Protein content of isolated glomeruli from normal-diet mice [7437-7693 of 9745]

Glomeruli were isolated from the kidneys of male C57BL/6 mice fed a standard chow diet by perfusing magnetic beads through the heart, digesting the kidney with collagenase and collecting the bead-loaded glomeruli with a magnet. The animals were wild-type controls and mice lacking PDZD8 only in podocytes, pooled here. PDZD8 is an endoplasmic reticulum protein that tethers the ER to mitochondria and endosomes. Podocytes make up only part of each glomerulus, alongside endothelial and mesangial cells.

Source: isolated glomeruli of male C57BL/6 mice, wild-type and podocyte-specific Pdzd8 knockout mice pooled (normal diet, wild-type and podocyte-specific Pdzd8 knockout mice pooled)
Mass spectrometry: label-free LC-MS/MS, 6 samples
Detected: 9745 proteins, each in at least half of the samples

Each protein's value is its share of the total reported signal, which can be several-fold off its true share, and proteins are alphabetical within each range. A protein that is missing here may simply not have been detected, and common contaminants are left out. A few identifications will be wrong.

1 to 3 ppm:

| Gene | Description |
| --- | --- |
| Abhd2 | Monoacylglycerol lipase ABHD2 |
| Abhd3 | Phospholipase ABHD3 |
| Acmsd | 2-amino-3-carboxymuconate-6-semialdehyde decarboxylase |
| Acot6 | Acyl-coenzyme A thioesterase 6 |
| Adgra2 | Adhesion G protein-coupled receptor A2 |
| Adgrl4 | Adhesion G protein-coupled receptor L4 |
| Adprm | Manganese-dependent ADP-ribose/CDP-alcohol diphosphatase |
| Afmid | Kynurenine formamidase |
| Ahsg | Alpha-2-HS-glycoprotein |
| Alms1 | Centrosome-associated protein ALMS1 |
| Ankrd49 | Ankyrin repeat domain-containing protein 49 |
| Ap3b2 | AP-3 complex subunit beta-2 |
| Ap5m1 | AP-5 complex subunit mu-1 |
| Aplf | Aprataxin and PNK-like factor |
| Arg1 | Arginase-1 |
| Arl14ep | ARL14 effector protein |
| Asah2 | Neutral ceramidase |
| Asb15 | Ankyrin repeat and SOCS box protein 15 |
| Asf1a | Histone chaperone ASF1A |
| Asns | Asparagine synthetase [glutamine-hydrolyzing] |
| Asxl2 | Putative Polycomb group protein ASXL2 |
| B4galt4 | Beta-1,4-galactosyltransferase 4 |
| Bet1 | BET1 homolog |
| Bicral | BRD4-interacting chromatin-remodeling complex-associated protein-like |
| Bmp1 | Bone morphogenetic protein 1 |
| Bri3bp | BRI3-binding protein |
| Brwd1 | Bromodomain and WD repeat-containing protein 1 |
| Btbd1 | BTB/POZ domain-containing protein 1 |
| Btbd9 | BTB/POZ domain-containing protein 9 |
| C1galt1 | Glycoprotein-N-acetylgalactosamine 3-beta-galactosyltransferase 1 |
| Ca15 | Carbonic anhydrase 15 |
| Cables1 | CDK5 and ABL1 enzyme substrate 1 |
| Casd1 | N-acetylneuraminate (7)9-O-acetyltransferase |
| Castor2 | Cytosolic arginine sensor for mTORC1 subunit 2 |
| Cbx6 | Chromobox protein homolog 6 |
| Cdk18 | Cyclin-dependent kinase 18 |
| Cdyl2 | Chromodomain Y-like protein 2 |
| Cep83 | Centrosomal protein of 83 kDa |
| Ces1e | Carboxylesterase 1E |
| Cfb | Complement factor B |
| Chchd1 | Small ribosomal subunit protein mS37 |
| Chd7 | Chromodomain-helicase-DNA-binding protein 7 |
| Clcn6 | H(+)/Cl(-) exchange transporter 6 |
| Cln8 | Protein CLN8 |
| Col6a6 | Collagen alpha-6(VI) chain |
| Cpne7 | Copine-7 |
| Csgalnact1 | Chondroitin sulfate N-acetylgalactosaminyltransferase 1 |
| Cul9 | Cullin-9 |
| Cyp2d9 | Cytochrome P450 2D9 |
| Cyp4v2 | Cytochrome P450 4V2 |
| D2hgdh | D-2-hydroxyglutarate dehydrogenase, mitochondrial |
| Dchs1 | Protocadherin-16 |
| Dennd1b | DENN domain-containing protein 1B |
| Dlk1 | Protein delta homolog 1 |
| Dnajc14 | DnaJ homolog subfamily C member 14 |
| Dnph1 | 5-hydroxymethyl-dUMP N-hydrolase |
| Dolk | Dolichol kinase |
| Dpt | Dermatopontin |
| Dpy19l4 | Probable C-mannosyltransferase DPY19L4 |
| Dync2li1 | Cytoplasmic dynein 2 light intermediate chain 1 |
| Eapp | E2F-associated phosphoprotein |
| Echdc3 | Enoyl-CoA hydratase domain-containing protein 3, mitochondrial |
| Eci3 | Enoyl-CoA delta isomerase 3, peroxisomal |
| Elovl1 | Very long chain fatty acid elongase 1 |
| Entpd2 | Ectonucleoside triphosphate diphosphohydrolase 2 |
| Epc1 | Enhancer of polycomb homolog 1 |
| Esrra | Steroid hormone receptor ERR1 |
| Fam118a | Protein FAM118A |
| Fam241a | Uncharacterized protein FAM241A |
| Fam89b | Leucine repeat adapter protein 25 |
| Fbxw2 | F-box/WD repeat-containing protein 2 |
| Fbxw9 | F-box and WD-40 domain protein 9 |
| Fkrp | Ribitol 5-phosphate transferase FKRP |
| Fmo4 | Dimethylaniline monooxygenase [N-oxide-forming] 4 |
| Foxk2 | Forkhead box protein K2 |
| Foxo3 | Forkhead box protein O3 |
| Fstl1 | Follistatin-related protein 1 |
| Gatad1 | GATA zinc finger domain-containing protein 1 |
| Gemin2 | Gem-associated protein 2 |
| Gxylt1 | Glucoside xylosyltransferase 1 |
| Hbp1 | HMG box-containing protein 1 |
| Hdac8 | Histone deacetylase 8 |
| Herc6 | E3 ISG15--protein ligase Herc6 |
| Herpud2 | Homocysteine-responsive endoplasmic reticulum-resident ubiquitin-like domain member 2 protein |
| Hmgcs2 | Hydroxymethylglutaryl-CoA synthase, mitochondrial |
| Ifi207 | Interferon-activated gene 207 |
| Ighv14-1 | Immunoglobulin heavy variable 14-1 |
| Igkv7-33 | Ig kappa chain V-I region S107A |
| Ikzf5 | Zinc finger protein Pegasus |
| Il13ra1 | Interleukin-13 receptor subunit alpha-1 |
| Il34 | Interleukin-34 |
| Irak2 | Interleukin-1 receptor-associated kinase-like 2 |
| Itpripl1 | Inositol 1,4,5-trisphosphate receptor-interacting protein-like 1 |
| Jade1 | Protein Jade-1 |
| Kctd6 | BTB/POZ domain-containing protein KCTD6 |
| Kdm2b | Lysine-specific demethylase 2B |
| Kif21a | Kinesin-like protein KIF21A |
| Klhdc2 | Kelch domain-containing protein 2 |
| Kmt5c | Histone-lysine N-methyltransferase KMT5C |
| Kng1 | Kininogen-1 |
| Krcc1 | Lysine-rich coiled-coil protein 1 |
| Lancl3 | LanC-like protein 3 |
| Ldb2 | LIM domain-binding protein 2 |
| Lgmn | Legumain |
| Lias | Lipoyl synthase, mitochondrial |
| Lmbrd2 | G-protein coupled receptor-associated protein LMBRD2 |
| Lrp5 | Low-density lipoprotein receptor-related protein 5 |
| Ltbp3 | Latent-transforming growth factor beta-binding protein 3 |
| Ltbr | Tumor necrosis factor receptor superfamily member 3 |
| Lypd6 | Ly6/PLAUR domain-containing protein 6 |
| Maml2 | Mastermind-like transcriptional coactivator 2 |
| Map7 | Ensconsin |
| Mcat | Malonyl-CoA-acyl carrier protein transacylase, mitochondrial |
| Med11 | Mediator of RNA polymerase II transcription subunit 11 |
| Med9 | Mediator of RNA polymerase II transcription subunit 9 |
| Met | Hepatocyte growth factor receptor |
| Mettl1 | tRNA (guanine-N(7)-)-methyltransferase |
| Mks1 | Tectonic-like complex member MKS1 |
| Mmp14 | Matrix metalloproteinase-14 |
| Mustn1 | Musculoskeletal embryonic nuclear protein 1 |
| Naf1 | H/ACA ribonucleoprotein complex non-core subunit NAF1 |
| Ndst1 | Bifunctional heparan sulfate N-deacetylase/N-sulfotransferase 1 |
| Nek4 | Serine/threonine-protein kinase Nek4 |
| Nicn1 | Nicolin-1 |
| Nkapd1 | NKAP domain-containing 1 |
| Nr1d2 | Nuclear receptor subfamily 1 group D member 2 |
| Nr2c1 | Nuclear receptor subfamily 2 group C member 1 |
| Nr2f1 | COUP transcription factor 1 |
| Nrbf2 | Nuclear receptor-binding factor 2 |
| Nsrp1 | Nuclear speckle splicing regulatory protein 1 |
| Nudt18 | 8-oxo-dGDP phosphatase NUDT18 |
| Ogg1 | N-glycosylase/DNA lyase |
| Ormdl1 | ORM1-like protein 1 |
| P3h4 | Endoplasmic reticulum protein SC65 |
| Pagr1a | PAXIP1-associated glutamate-rich protein 1A |
| Palm3 | Paralemmin-3 |
| Pam | Peptidyl-glycine alpha-amidating monooxygenase |
| Pax8 | Paired box protein Pax-8 |
| Paxx | Protein PAXX |
| Pcsk5 | Proprotein convertase subtilisin/kexin type 5 |
| Pigx | GPI alpha-1,4-mannosyltransferase I, stabilizing subunit |
| Pklr | Pyruvate kinase PKLR |
| Pknox1 | Homeobox protein PKNOX1 |
| Plekha3 | Pleckstrin homology domain-containing family A member 3 |
| Pltp | Phospholipid transfer protein |
| Poll | DNA polymerase lambda |
| Polr1g | DNA-directed RNA polymerase I subunit RPA34 |
| Polr3h | DNA-directed RNA polymerase III subunit RPC8 |
| Polrmt | DNA-directed RNA polymerase, mitochondrial |
| Pomt2 | Protein O-mannosyl-transferase 2 |
| Ppp1r13l | RelA-associated inhibitor |
| Ppp1r16a | Protein phosphatase 1 regulatory subunit 16A |
| Ppp2r3c | Serine/threonine-protein phosphatase 2A regulatory subunit B'' subunit gamma |
| Ppp3cc | Serine/threonine-protein phosphatase 2B catalytic subunit gamma isoform |
| Psen1 | Presenilin-1 |
| Psen2 | Presenilin-2 |
| Pwwp2a | PWWP domain-containing protein 2A |
| Q8BN57 | Protein C3orf33 homolog |
| Q8C0X8 | Sperm motility kinase X |
| Qsox1 | Sulfhydryl oxidase 1 |
| Rab27b | Ras-related protein Rab-27B |
| Rc3h2 | Roquin-2 |
| Rcan1 | Calcipressin-1 |
| Rdh16 | Retinol dehydrogenase 16 |
| Reep6 | Receptor expression-enhancing protein 6 |
| Relb | Transcription factor RelB |
| Reln | Reelin |
| Rest | RE1-silencing transcription factor |
| Rfxap | Regulatory factor X-associated protein |
| Rgs2 | Regulator of G-protein signaling 2 |
| Rnf121 | E3 ubiquitin ligase Rnf121 |
| Rnf169 | E3 ubiquitin-protein ligase RNF169 |
| Rnf216 | E3 ubiquitin-protein ligase RNF216 |
| Rnf34 | E3 ubiquitin-protein ligase RNF34 |
| Rpusd4 | Pseudouridylate synthase RPUSD4, mitochondrial |
| Rrp15 | RRP15-like protein |
| Rrp36 | Ribosomal RNA processing protein 36 homolog |
| Rusc1 | AP-4 complex accessory subunit RUSC1 |
| Sacs | Sacsin |
| Samd1 | Sterile alpha motif domain-containing protein 1 |
| Scmh1 | Polycomb protein SCMH1 |
| Sdc3 | Syndecan-3 |
| Sdccag8 | Serologically defined colon cancer antigen 8 homolog |
| Sdhaf2 | Succinate dehydrogenase assembly factor 2, mitochondrial |
| Sec61a2 | Protein transport protein Sec61 subunit alpha isoform 2 |
| Sema3b | Semaphorin-3B |
| Sema6d | Semaphorin-6D |
| Serac1 | Protein SERAC1 |
| Serpina3n | Serine protease inhibitor A3N |
| Sfmbt1 | Scm-like with four MBT domains protein 1 |
| Siah1a | E3 ubiquitin-protein ligase SIAH1A |
| Sirt3 | NAD-dependent protein deacetylase sirtuin-3 |
| Sirt4 | NAD-dependent protein lipoamidase sirtuin-4, mitochondrial |
| Sirt6 | NAD-dependent protein deacylase sirtuin-6 |
| Slc11a2 | Natural resistance-associated macrophage protein 2 |
| Slc25a30 | Kidney mitochondrial carrier protein 1 |
| Slc26a11 | Sodium-independent sulfate anion transporter |
| Slc2a4 | Solute carrier family 2, facilitated glucose transporter member 4 |
| Slc35a3 | UDP-N-acetylglucosamine transporter |
| Slc47a1 | Multidrug and toxin extrusion protein 1 |
| Slc5a10 | Sodium/mannose cotransporter SLC5A10 |
| Slc6a13 | Sodium- and chloride-dependent GABA transporter 2 |
| Smc4 | Structural maintenance of chromosomes protein 4 |
| Smpdl3b | Acid sphingomyelinase-like phosphodiesterase 3b |
| Smyd3 | Histone-lysine N-methyltransferase SMYD3 |
| Snrpc | U1 small nuclear ribonucleoprotein C |
| Sorl1 | Sortilin-related receptor |
| Spats2 | Spermatogenesis-associated serine-rich protein 2 |
| Spty2d1 | Protein SPT2 homolog |
| Srek1 | Splicing regulatory glutamine/lysine-rich protein 1 |
| Srfbp1 | Serum response factor-binding protein 1 |
| Ssbp2 | Single-stranded DNA-binding protein 2 |
| St3gal2 | CMP-N-acetylneuraminate-beta-galactosamide-alpha-2,3-sialyltransferase 2 |
| Stard13 | StAR-related lipid transfer protein 13 |
| Stard3 | StAR-related lipid transfer protein 3 |
| Stard7 | StAR-related lipid transfer protein 7, mitochondrial |
| Suco | SUN domain-containing ossification factor |
| Svep1 | Sushi, von Willebrand factor type A, EGF and pentraxin domain-containing protein 1 |
| Syn2 | Synapsin-2 |
| Syt7 | Synaptotagmin-7 |
| Tarbp1 | tRNA (guanosine(18)-2'-O)-methyltransferase TARBP1 |
| Tbc1d32 | Protein broad-minded |
| Tcf12 | Transcription factor 12 |
| Tesk1 | Dual specificity testis-specific protein kinase 1 |
| Tesk2 | Dual specificity testis-specific protein kinase 2 |
| Tgfbr3 | Transforming growth factor beta receptor type 3 |
| Tm7sf2 | Delta(14)-sterol reductase TM7SF2 |
| Tmem222 | Transmembrane protein 222 |
| Tmem63b | Mechanosensitive cation channel TMEM63B |
| Tnfrsf1a | Tumor necrosis factor receptor superfamily member 1A |
| Tnfrsf21 | Tumor necrosis factor receptor superfamily member 21 |
| Top1mt | DNA topoisomerase I, mitochondrial |
| Trarg1 | Trafficking regulator of GLUT4 1 |
| Trmt44 | Probable tRNA (uracil-O(2)-)-methyltransferase |
| Trnau1ap | tRNA selenocysteine 1-associated protein 1 |
| Tshz2 | Teashirt homolog 2 |
| Ube2f | NEDD8-conjugating enzyme UBE2F |
| Ube2j2 | Ubiquitin-conjugating enzyme E2 J2 |
| Ufsp1 | Ufm1-specific protease 1 |
| Usp36 | Ubiquitin carboxyl-terminal hydrolase 36 |
| Vasn | Vasorin |
| Wdr73 | Integrator complex assembly factor WDR73 |
| Zbtb14 | Zinc finger and BTB domain-containing protein 14 |
| Zbtb8a | Zinc finger and BTB domain-containing protein 8A |
| Zcrb1 | Zinc finger CCHC-type and RNA-binding motif-containing protein 1 |
| Zdhhc9 | Palmitoyltransferase ZDHHC9 |
| Zfand5 | AN1-type zinc finger protein 5 |
| Zfp358 | Zinc finger protein 358 |
| Zfp407 | Zinc finger protein 407 |
| Zfp646 | Zinc finger protein 646 |
| Zgpat | Zinc finger CCCH-type with G patch domain-containing protein |
| Znf385b | Zinc finger protein 385B |
| Znf462 | Zinc finger protein 462 |
| Znrf1 | E3 ubiquitin-protein ligase ZNRF1 |
| Zrsr2-ps1 | U2 small nuclear ribonucleoprotein auxiliary factor 35 kDa subunit-related protein 2-like |
| Zscan21 | Zinc finger and SCAN domain-containing protein 21 |
| Zzz3 | ZZ-type zinc finger-containing protein 3 |